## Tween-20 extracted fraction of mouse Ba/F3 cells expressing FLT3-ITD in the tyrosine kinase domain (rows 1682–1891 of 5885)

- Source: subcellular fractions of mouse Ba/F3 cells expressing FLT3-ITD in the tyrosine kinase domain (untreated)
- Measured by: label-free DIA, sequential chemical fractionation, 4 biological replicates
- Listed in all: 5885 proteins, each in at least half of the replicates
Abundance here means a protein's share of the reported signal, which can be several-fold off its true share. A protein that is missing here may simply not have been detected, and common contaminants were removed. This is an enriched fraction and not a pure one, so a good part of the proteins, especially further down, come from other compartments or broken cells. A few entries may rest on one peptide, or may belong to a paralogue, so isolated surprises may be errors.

Pitpna (Phosphatidylinositol transfer protein alpha isoform) [P53810]: 53 ppm, known location: cytoplasm and nucleus; Elac2 (Zinc phosphodiesterase ELAC protein 2) [Q80Y81]: 53 ppm, known location: mitochondrion and nucleus; Ndufa6 (NADH dehydrogenase [ubiquinone] 1 alpha subcomplex subunit 6) [Q9CQZ5]: 53 ppm, known location: mitochondrion; Sacm1l (Phosphatidylinositol-3-phosphatase SAC1) [Q9EP69]: 53 ppm, known location: endoplasmic reticulum and Golgi; Mtrex (Exosome RNA helicase MTR4) [Q9CZU3]: 53 ppm, known location: nucleus and nucleoplasm; Slc38a2 (Sodium-coupled neutral amino acid symporter 2) [Q8CFE6]: 53 ppm, seen in 3 of 4, known location: cell membrane; Abcf1 (ATP-binding cassette sub-family F member 1) [Q6P542]: 53 ppm, known location: cytoplasm and nucleus; Kpna1 (Importin subunit alpha-5) [Q60960]: 53 ppm, known location: cytoplasm and nucleus; Ubfd1 (Ubiquitin domain-containing protein UBFD1) [Q78JW9]: 52 ppm; Nfyb (Nuclear transcription factor Y subunit beta) [P63139]: 52 ppm, known location: nucleus; Naaa (N-acylethanolamine-hydrolyzing acid amidase) [Q9D7V9]: 52 ppm, known location: lysosome and membrane; Atp1a3 (Sodium/potassium-transporting ATPase subunit alpha-3) [Q6PIC6]: 52 ppm, known location: cell membrane; Prpf6 (Pre-mRNA-processing factor 6) [Q91YR7]: 52 ppm, known location: nucleus and nucleoplasm; Mrpl14 (Large ribosomal subunit protein uL14m) [Q9D1I6]: 52 ppm, seen in 3 of 4, known location: mitochondrion; Cela1 (Chymotrypsin-like elastase family member 1) [Q91X79]: 52 ppm, seen in 3 of 4, known location: secreted; Mrps22 (Small ribosomal subunit protein mS22) [Q9CXW2]: 52 ppm, seen in 3 of 4, known location: mitochondrion; Dpm1 (Dolichol-phosphate mannosyltransferase subunit 1) [O70152]: 52 ppm, known location: endoplasmic reticulum; Nck1 (SH2/SH3 adapter protein Nck1) [Q99M51]: 52 ppm, known location: cytoplasm and endoplasmic reticulum; Acy1 (Aminoacylase-1) [Q99JW2]: 52 ppm, known location: cytoplasm; Ufc1 (Ubiquitin-fold modifier-conjugating enzyme 1) [Q9CR09]: 52 ppm; Polr2c (DNA-directed RNA polymerase II subunit RPB3) [P97760]: 52 ppm, known location: nucleus.
Pfdn1 (Prefoldin subunit 1) [Q9CWM4]: 52 ppm; Rap2c (Ras-related protein Rap-2c) [Q8BU31]: 52 ppm, known location: cytoplasm and recycling endosome membrane; Psme3 (Proteasome activator complex subunit 3) [P61290]: 52 ppm, known location: nucleus and cytoplasm; Ankfy1 (Rabankyrin-5) [Q810B6]: 52 ppm, known location: cytoplasm and endosome membrane; Rtn4ip1 (NAD(P)H oxidoreductase RTN4IP1, mitochondrial) [Q924D0]: 52 ppm, seen in 3 of 4, known location: mitochondrion; Rras2 (Ras-related protein R-Ras2) [P62071]: 52 ppm, known location: cell membrane and Golgi; Osbpl8 (Oxysterol-binding protein-related protein 8) [B9EJ86]: 52 ppm, known location: endoplasmic reticulum and nucleus; Angpt1 (Angiopoietin-1) [O08538]: 52 ppm, known location: secreted; Mccc2 (Methylcrotonoyl-CoA carboxylase beta chain, mitochondrial) [Q3ULD5]: 52 ppm, seen in 3 of 4, known location: mitochondrion; Maip1 (m-AAA protease-interacting protein 1, mitochondrial) [Q8BHE8]: 52 ppm, known location: mitochondrion; Cstf3 (Cleavage stimulation factor subunit 3) [Q99LI7]: 52 ppm, known location: nucleus; Pip4p2 (Type 2 phosphatidylinositol 4,5-bisphosphate 4-phosphatase) [Q9CZX7]: 52 ppm, seen in 3 of 4, known location: late endosome membrane and lysosome; Chmp2a (Charged multivesicular body protein 2a) [Q9DB34]: 51 ppm, known location: late endosome membrane and cytoplasm; Add3 (Gamma-adducin) [Q9QYB5]: 51 ppm, known location: cytoplasm and cytoskeleton; Prpf4 (U4/U6 small nuclear ribonucleoprotein Prp4) [Q9DAW6]: 51 ppm, known location: nucleus; Ttc19 (Tetratricopeptide repeat protein 19, mitochondrial) [Q8CC21]: 51 ppm, known location: mitochondrion; Akr1b10: 51 ppm; Isyna1 (Inositol-3-phosphate synthase 1) [Q9JHU9]: 51 ppm, known location: cytoplasm; Scfd2 (Sec1 family domain-containing protein 2) [Q8BTY8]: 51 ppm; Ppp1cc (Serine/threonine-protein phosphatase PP1-gamma catalytic subunit) [P63087]: 51 ppm, known location: cytoplasm and nucleus; Txndc17 (Thioredoxin domain-containing protein 17) [Q9CQM5]: 51 ppm, known location: cytoplasm.
Nop56 (Nucleolar protein 56) [Q9D6Z1]: 51 ppm, known location: nucleus and nucleolus; Eno2 (Gamma-enolase) [P17183]: 51 ppm, seen in 2 of 4, known location: cytoplasm and cell membrane; Rpl37a (Large ribosomal subunit protein eL43) [P61514]: 51 ppm, known location: cytoplasm; Psme2 (Proteasome activator complex subunit 2) [P97372]: 51 ppm; Bckdha (2-oxoisovalerate dehydrogenase subunit alpha, mitochondrial) [P50136]: 51 ppm, seen in 3 of 4, known location: mitochondrion; Pdap1 (28 kDa heat- and acid-stable phosphoprotein) [Q3UHX2]: 51 ppm; Ngp (Neutrophilic granule protein) [O08692]: 51 ppm, known location: secreted and cytoplasmic granule; Pspc1 (Paraspeckle component 1) [Q8R326]: 51 ppm, known location: nucleus and nucleolus; BC100530: 51 ppm; Rbm17 (Splicing factor 45) [Q8JZX4]: 51 ppm, seen in 3 of 4, known location: nucleus; Ctso (Cathepsin O) [Q8BM88]: 51 ppm, known location: lysosome; Mia2 (Melanoma inhibitory activity protein 2) [Q91ZV0]: 51 ppm, known location: endoplasmic reticulum; Rwdd2b (RWD domain-containing protein 2B) [Q99M03]: 51 ppm, seen in 3 of 4; Dnajc13: 50 ppm; Msra (Mitochondrial peptide methionine sulfoxide reductase) [Q9D6Y7]: 50 ppm, known location: mitochondrion and cytoplasm; Dock8 (Dedicator of cytokinesis protein 8) [Q8C147]: 50 ppm, known location: cytoplasm and cell membrane; Cog4 (Conserved oligomeric Golgi complex subunit 4) [Q8R1U1]: 50 ppm, known location: cytoplasm and cytosol; Gcdh (Glutaryl-CoA dehydrogenase, mitochondrial) [Q60759]: 50 ppm, seen in 3 of 4, known location: mitochondrion; Hax1 (HCLS1-associated protein X-1) [O35387]: 50 ppm, known location: mitochondrion and endoplasmic reticulum; Cstf1 (Cleavage stimulation factor subunit 1) [Q99LC2]: 50 ppm, known location: nucleus; Scamp3 (Secretory carrier-associated membrane protein 3) [O35609]: 50 ppm, known location: membrane.
Pbk (Lymphokine-activated killer T-cell-originated protein kinase) [Q9JJ78]: 50 ppm; Cyba (Cytochrome b-245 light chain) [Q61462]: 50 ppm, known location: cell membrane; Arhgap17 (Rho GTPase-activating protein 17) [Q3UIA2]: 50 ppm, known location: membrane and cytoplasm; Flt3 (Receptor-type tyrosine-protein kinase FLT3) [Q00342]: 50 ppm, known location: membrane and endoplasmic reticulum; Pcbd2 (Pterin-4-alpha-carbinolamine dehydratase 2) [Q9CZL5]: 50 ppm; Sos1 (Son of sevenless homolog 1) [Q62245]: 50 ppm, seen in 3 of 4; Cdk9 (Cyclin-dependent kinase 9) [Q99J95]: 50 ppm, known location: nucleus and cytoplasm; Limd2 (LIM domain-containing protein 2) [Q8BGB5]: 50 ppm, known location: cytoplasm and nucleus; Cercam (Inactive glycosyltransferase 25 family member 3) [A3KGW5]: 50 ppm, known location: endoplasmic reticulum; Ubap2 (Ubiquitin-associated protein 2) [Q91VX2]: 50 ppm, known location: nucleus and chromosome; Cyp20a1 (Cytochrome P450 20A1) [Q8BKE6]: 50 ppm, seen in 3 of 4, known location: membrane; G3bp1 (Ras GTPase-activating protein-binding protein 1) [P97855]: 50 ppm, known location: cytoplasm and cytosol; Bnip3 (BCL2/adenovirus E1B 19 kDa protein-interacting protein 3) [O55003]: 50 ppm, known location: mitochondrion; Dbnl (Drebrin-like protein) [Q62418]: 50 ppm, known location: cytoplasm and cytoskeleton; Os9 (Protein OS-9) [Q8K2C7]: 50 ppm, known location: endoplasmic reticulum; Zzef1 (Zinc finger ZZ-type and EF-hand domain-containing protein 1) [Q5SSH7]: 50 ppm; Prcd (Photoreceptor disk component PRCD) [Q00LT2]: 50 ppm, seen in 2 of 4, known location: cell projection and cilium; Nt5c3b (7-methylguanosine phosphate-specific 5'-nucleotidase) [Q3UFY7]: 50 ppm, known location: cytoplasm; H2-D1: 49 ppm; Acad11 (Acyl-CoA dehydrogenase family member 11) [Q80XL6]: 49 ppm, known location: peroxisome and mitochondrion; Rrm1 (Ribonucleoside-diphosphate reductase large subunit) [P07742]: 49 ppm, known location: cytoplasm.
Cops8 (COP9 signalosome complex subunit 8) [Q8VBV7]: 49 ppm, known location: cytoplasm and nucleus; Coro1b (Coronin-1B) [Q9WUM3]: 49 ppm, known location: cytoplasm and cytoskeleton; Phf23 (PHD finger protein 23) [Q8BSN5]: 49 ppm, known location: nucleus and cytoplasm; Scpep1 (Retinoid-inducible serine carboxypeptidase) [Q920A5]: 49 ppm, known location: secreted; Etf1 (Eukaryotic peptide chain release factor subunit 1) [Q8BWY3]: 49 ppm, known location: cytoplasm; Fat1: 49 ppm; Snx4 (Sorting nexin-4) [Q91YJ2]: 49 ppm, known location: early endosome and early endosome membrane; Pqbp1 (Polyglutamine-binding protein 1) [Q91VJ5]: 49 ppm, known location: nucleus and cytoplasmic granule; Hdhd3 (Haloacid dehalogenase-like hydrolase domain-containing protein 3) [Q9CYW4]: 49 ppm; Naa15 (N-alpha-acetyltransferase 15, NatA auxiliary subunit) [Q80UM3]: 49 ppm, known location: cytoplasm and nucleus; Galns (N-acetylgalactosamine-6-sulfatase) [Q571E4]: 49 ppm, known location: lysosome; Ptpn1 (Tyrosine-protein phosphatase non-receptor type 1) [P35821]: 49 ppm, known location: endoplasmic reticulum; Alkbh7 (Alpha-ketoglutarate-dependent dioxygenase alkB homolog 7, mitochondrial) [Q9D6Z0]: 49 ppm, seen in 3 of 4, known location: mitochondrion; Prmt5 (Protein arginine N-methyltransferase 5) [Q8CIG8]: 49 ppm, known location: cytoplasm and nucleus; Tha1: 49 ppm, seen in 3 of 4; Tm9sf3 (Transmembrane 9 superfamily member 3) [Q9ET30]: 49 ppm, known location: membrane; Borcs5 (BLOC-1-related complex subunit 5) [Q9D920]: 49 ppm, known location: lysosome; Alad (Delta-aminolevulinic acid dehydratase) [P10518]: 49 ppm, known location: cytoplasm and cytosol; Nudt16 (U8 snoRNA-decapping enzyme) [Q6P3D0]: 49 ppm, known location: nucleus and nucleolus; Ap2b1 (AP-2 complex subunit beta) [Q9DBG3]: 49 ppm, known location: cell membrane and membrane; Adck2 (Uncharacterized aarF domain-containing protein kinase 2) [Q6NSR3]: 49 ppm, seen in 3 of 4, known location: mitochondrion and membrane.
Mcee (Methylmalonyl-CoA epimerase, mitochondrial) [Q9D1I5]: 49 ppm, seen in 3 of 4, known location: mitochondrion; Vdac3 (Non-selective voltage-gated ion channel VDAC3) [Q60931]: 48 ppm, seen in 3 of 4, known location: mitochondrion and membrane; Ndufa8 (NADH dehydrogenase [ubiquinone] 1 alpha subcomplex subunit 8) [Q9DCJ5]: 48 ppm, known location: mitochondrion; Sae1 (SUMO-activating enzyme subunit 1) [Q9R1T2]: 48 ppm, known location: nucleus; Trpv2 (Transient receptor potential cation channel subfamily V member 2) [Q9WTR1]: 48 ppm, known location: cell membrane and cytoplasm; Impa2 (Inositol monophosphatase 2) [Q91UZ5]: 48 ppm, known location: cytoplasm; Srek1 (Splicing regulatory glutamine/lysine-rich protein 1) [Q8BZX4]: 48 ppm, known location: nucleus; Washc2 (WASH complex subunit 2) [Q6PGL7]: 48 ppm, known location: early endosome membrane and cell membrane; Hddc2 (5'-deoxynucleotidase HDDC2) [Q3SXD3]: 48 ppm; Rps27l (Small ribosomal subunit protein eS27-like) [Q6ZWY3]: 48 ppm; Cog1 (Conserved oligomeric Golgi complex subunit 1) [Q9Z160]: 48 ppm, known location: Golgi; Mrpl38 (Large ribosomal subunit protein mL38) [Q8K2M0]: 48 ppm, seen in 3 of 4, known location: mitochondrion; Lpxn (Leupaxin) [Q99N69]: 48 ppm, known location: cytoplasm and cell junction; Tmem59 (Transmembrane protein 59) [Q9QY73]: 48 ppm, seen in 3 of 4, known location: late endosome membrane and lysosome; Cox4i1 (Cytochrome c oxidase subunit 4 isoform 1, mitochondrial) [P19783]: 48 ppm, seen in 3 of 4, known location: mitochondrion; Rps29 (Small ribosomal subunit protein uS14) [P62274]: 48 ppm, known location: cytoplasm and cytosol; Pdlim5 (PDZ and LIM domain protein 5) [Q8CI51]: 48 ppm, known location: postsynaptic density and presynapse; Mrps9 (Small ribosomal subunit protein uS9m) [Q9D7N3]: 48 ppm, seen in 3 of 4, known location: mitochondrion; Clu (Clusterin) [Q06890]: 48 ppm, known location: secreted and nucleus; Aacs (Acetoacetyl-CoA synthetase) [Q9D2R0]: 48 ppm, known location: cytoplasm and cytosol; Trappc8: 48 ppm.
Cbr4 (3-oxoacyl-[acyl-carrier-protein] reductase) [Q91VT4]: 48 ppm, seen in 3 of 4, known location: mitochondrion; Prrc2c (Protein PRRC2C) [Q3TLH4]: 48 ppm, known location: cytoplasm and stress granule; Icam1 (Intercellular adhesion molecule 1) [P13597]: 48 ppm, known location: membrane; Shmt1 (Serine hydroxymethyltransferase, cytosolic) [P50431]: 48 ppm, known location: cytoplasm; Dok2 (Docking protein 2) [O70469]: 48 ppm; Tmem115 (Transmembrane protein 115) [Q9WUH1]: 48 ppm, seen in 3 of 4, known location: Golgi; Coq8b (Atypical kinase COQ8B, mitochondrial) [Q566J8]: 48 ppm, seen in 3 of 4, known location: mitochondrion and cytoplasm; Plk1 (Serine/threonine-protein kinase PLK1) [Q07832]: 48 ppm, known location: nucleus and chromosome; Gbf1 (Golgi-specific brefeldin A-resistance guanine nucleotide exchange factor 1) [Q6DFZ1]: 48 ppm, known location: Golgi and endoplasmic reticulum; Tmod3 (Tropomodulin-3) [Q9JHJ0]: 48 ppm, known location: cytoplasm and cytoskeleton; Rars: 48 ppm; Kyat1 (Kynurenine--oxoglutarate transaminase 1) [Q8BTY1]: 48 ppm, known location: cytoplasm and cytosol; Dnajb9 (DnaJ homolog subfamily B member 9) [Q9QYI6]: 47 ppm, known location: endoplasmic reticulum; Bola2 (BolA-like protein 2) [Q8BGS2]: 47 ppm, known location: cytoplasm and nucleus; Ilk (Scaffold protein ILK) [O55222]: 47 ppm, known location: cell junction and focal adhesion; Aebp2 (Zinc finger protein AEBP2) [Q9Z248]: 47 ppm, known location: nucleus; Gopc (Golgi-associated PDZ and coiled-coil motif-containing protein) [Q8BH60]: 47 ppm, known location: cytoplasm and Golgi; Tcn2 (Transcobalamin-2) [O88968]: 47 ppm, known location: secreted; Mpdu1 (Mannose-P-dolichol utilization defect 1 protein) [Q9R0Q9]: 47 ppm, known location: membrane; Pld4 (5'-3' exonuclease PLD4) [Q8BG07]: 47 ppm, known location: endoplasmic reticulum and Golgi; Chmp5 (Charged multivesicular body protein 5) [Q9D7S9]: 47 ppm, known location: cytoplasm and cytosol.
Emp3 (Epithelial membrane protein 3) [O35912]: 47 ppm, seen in 3 of 4, known location: membrane; Agfg1 (Arf-GAP domain and FG repeat-containing protein 1) [Q8K2K6]: 47 ppm, known location: nucleus and cytoplasmic vesicle; Raver1 (Ribonucleoprotein PTB-binding 1) [Q9CW46]: 47 ppm, known location: nucleus and cytoplasm; Smndc1 (Survival of motor neuron-related-splicing factor 30) [Q8BGT7]: 47 ppm, known location: nucleus and cajal body; Tmx2 (Thioredoxin-related transmembrane protein 2) [Q9D710]: 47 ppm, seen in 3 of 4, known location: endoplasmic reticulum and mitochondrion; Supt16: 47 ppm; Grk2 (Beta-adrenergic receptor kinase 1) [Q99MK8]: 47 ppm, known location: cytoplasm and cell membrane; Nup153 (Nuclear pore complex protein Nup153) [E9Q3G8]: 47 ppm, known location: nucleus and nuclear pore complex; Wdr82 (WD repeat-containing protein 82) [Q8BFQ4]: 47 ppm, known location: nucleus and chromosome; Pitpnb (Phosphatidylinositol transfer protein beta isoform) [P53811]: 47 ppm, known location: Golgi and endoplasmic reticulum; Tmem43 (Transmembrane protein 43) [Q9DBS1]: 47 ppm, known location: endoplasmic reticulum and nucleus; Mgst2 (Microsomal glutathione S-transferase 2) [A2RST1]: 47 ppm, seen in 3 of 4, known location: endoplasmic reticulum and microsome membrane; Klc1 (Kinesin light chain 1) [O88447]: 47 ppm, known location: cell projection and growth cone; Pde12 (2',5'-phosphodiesterase 12) [Q3TIU4]: 47 ppm, known location: mitochondrion; Dnpep (Aspartyl aminopeptidase) [Q9Z2W0]: 46 ppm, known location: cytoplasm; Cstb (Cystatin-B) [Q62426]: 46 ppm, known location: cytoplasm; Eif4a3 (Eukaryotic initiation factor 4A-III) [Q91VC3]: 46 ppm, seen in 2 of 4, known location: nucleus and cytoplasm; Gtpbp1 (GTP-binding protein 1) [O08582]: 46 ppm, known location: cytoplasm; Lst1 (Leukocyte-specific transcript 1 protein) [O08843]: 46 ppm, known location: membrane; Rnaseh2c (Ribonuclease H2 subunit C) [Q9CQ18]: 46 ppm, known location: nucleus; Sf3a2 (Splicing factor 3A subunit 2) [Q62203]: 46 ppm, known location: nucleus.
Rnmt (mRNA cap guanine-N(7) methyltransferase) [Q9D0L8]: 46 ppm, known location: nucleus; Glrx2 (Glutaredoxin-2, mitochondrial) [Q923X4]: 46 ppm, known location: mitochondrion and nucleus; Casp6 (Caspase-6) [O08738]: 46 ppm, known location: cytoplasm and nucleus; Gmfb (Glia maturation factor beta) [Q9CQI3]: 46 ppm; Ppat (Amidophosphoribosyltransferase) [Q8CIH9]: 46 ppm; Scrib (Protein scribble homolog) [Q80U72]: 46 ppm, known location: cell membrane and cell junction; Pold1 (DNA polymerase delta catalytic subunit) [P52431]: 46 ppm, known location: nucleus; Rbm10: 46 ppm; Itga5 (Integrin alpha-5) [P11688]: 46 ppm, known location: cell membrane and cell junction; Gosr2 (Golgi SNAP receptor complex member 2) [O35166]: 46 ppm, known location: Golgi and endoplasmic reticulum; Ern1 (Serine/threonine-protein kinase/endoribonuclease IRE1) [Q9EQY0]: 46 ppm, known location: endoplasmic reticulum; Stk24 (Serine/threonine-protein kinase 24) [Q99KH8]: 46 ppm, known location: cytoplasm and nucleus; Mlkl (Mixed lineage kinase domain-like protein) [Q9D2Y4]: 46 ppm, known location: cytoplasm and cell membrane; Sema4d (Semaphorin-4D) [O09126]: 46 ppm, known location: cell membrane; Babam1 (BRISC and BRCA1-A complex member 1) [Q3UI43]: 45 ppm, known location: cytoplasm and nucleus; Mrpl39 (Large ribosomal subunit protein mL39) [Q9JKF7]: 45 ppm, seen in 3 of 4, known location: mitochondrion; Slk (STE20-like serine/threonine-protein kinase) [O54988]: 45 ppm, known location: cytoplasm; Dhodh (Dihydroorotate dehydrogenase (quinone), mitochondrial) [O35435]: 45 ppm, known location: mitochondrion; Nudt8 (Mitochondrial coenzyme A diphosphatase NUDT8) [Q9CR24]: 45 ppm, seen in 3 of 4, known location: mitochondrion; Hemgn (Hemogen) [Q9ERZ0]: 45 ppm, known location: nucleus; Smc4 (Structural maintenance of chromosomes protein 4) [Q8CG47]: 45 ppm, known location: nucleus and cytoplasm.
Ppie (Peptidyl-prolyl cis-trans isomerase E) [Q9QZH3]: 45 ppm, known location: nucleus; Tollip (Toll-interacting protein) [Q9QZ06]: 45 ppm, known location: cytoplasm and endosome; Sipa1l1 (Signal-induced proliferation-associated 1-like protein 1) [Q8C0T5]: 45 ppm, known location: cytoplasm and cytoskeleton; Lonp2 (Lon protease homolog 2, peroxisomal) [Q9DBN5]: 45 ppm, known location: peroxisome; Tssc4 (U5 small nuclear ribonucleoprotein TSSC4) [Q9JHE7]: 45 ppm, known location: nucleus and cytoplasm; Cul3 (Cullin-3) [Q9JLV5]: 45 ppm, known location: nucleus and Golgi; Wipi2 (WD repeat domain phosphoinositide-interacting protein 2) [Q80W47]: 45 ppm, known location: preautophagosomal structure membrane; Psmd5 (26S proteasome non-ATPase regulatory subunit 5) [Q8BJY1]: 45 ppm; Snapin (SNARE-associated protein Snapin) [Q9Z266]: 45 ppm, known location: membrane and cytoplasm; Nhp2 (H/ACA ribonucleoprotein complex subunit 2) [Q9CRB2]: 45 ppm, known location: nucleus and nucleolus; Scarb2 (Lysosome membrane protein 2) [O35114]: 45 ppm, known location: lysosome; Prkar1a (cAMP-dependent protein kinase type I-alpha regulatory subunit) [Q9DBC7]: 45 ppm, known location: cell membrane; Mrpl50 (Large ribosomal subunit protein mL50) [Q8VDT9]: 45 ppm, seen in 3 of 4, known location: mitochondrion; Gls2 (Glutaminase liver isoform, mitochondrial) [Q571F8]: 44 ppm, seen in 3 of 4, known location: mitochondrion; Ube2d3 (Ubiquitin-conjugating enzyme E2 D3) [P61079]: 44 ppm, known location: cell membrane and endosome membrane; Faf1 (FAS-associated factor 1) [P54731]: 44 ppm, known location: nucleus; Pptc7 (Protein phosphatase PTC7 homolog) [Q6NVE9]: 44 ppm, known location: mitochondrion; Swap70 (Switch-associated protein 70) [Q6A028]: 44 ppm, known location: cytoplasm and cell membrane; Supt5h (Transcription elongation factor SPT5) [O55201]: 44 ppm, known location: nucleus; Mob4 (MOB-like protein phocein) [Q6PEB6]: 44 ppm, known location: cytoplasm and perinuclear region; Spcs2 (Signal peptidase complex subunit 2) [Q9CYN2]: 44 ppm, known location: endoplasmic reticulum.